# Tumor lipids in A375 human melanoma xenografts in mice fed a long-chain triglyceride ketogenic diet versus a control diet

A375 is a BRAF-mutant human melanoma cell line. It was grown as xenografts in immunocompromised mice. When tumors reached about 100 mm3, the mice were switched to either a control diet or a ketogenic diet based on long-chain triglycerides, with a fat-to-carbohydrate-plus-protein ratio of 8:1. Tumor lipids were then measured with a targeted flow-injection MS/MS panel.

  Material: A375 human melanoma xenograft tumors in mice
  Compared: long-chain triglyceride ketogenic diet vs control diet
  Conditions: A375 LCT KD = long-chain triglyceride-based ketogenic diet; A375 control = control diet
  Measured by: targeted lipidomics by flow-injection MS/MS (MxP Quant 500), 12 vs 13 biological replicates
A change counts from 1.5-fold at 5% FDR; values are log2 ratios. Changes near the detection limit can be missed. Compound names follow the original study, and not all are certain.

Of 181 compounds tested, 7 were higher and none lower in “A375 LCT KD” than in “A375 control”.

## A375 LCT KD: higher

| molecule | log2 fold change | consistent replicates |
| --- | --- | --- |
| HexCer 18:2;O2/20:0 | +0.7 | 11/12 |
| HexCer 18:2;O2/16:0 | +0.7 | 11/12 |
| SM 18:1;O2/14:1;O | +0.7 | 12/12 |
| SM 18:1;O2/18:1 | +0.7 | 11/12 |
| LPC 18:2 | +0.7 | 11/12 |
| Cer 18:2;O2/18:0 | +0.6 | 12/12 |
| TG 18:2_34:1 | +0.6 | 12/12 |

The increases fall mainly in sphingolipids. Several carry a sphingadienine (18:2) base, such as HexCer 18:2;O2/20:0, HexCer 18:2;O2/16:0 and Cer 18:2;O2/18:0, and hydroxylated SM 18:1;O2/14:1;O also rises. The xenografts contain mouse stroma and blood, so part of the change may come from host cells.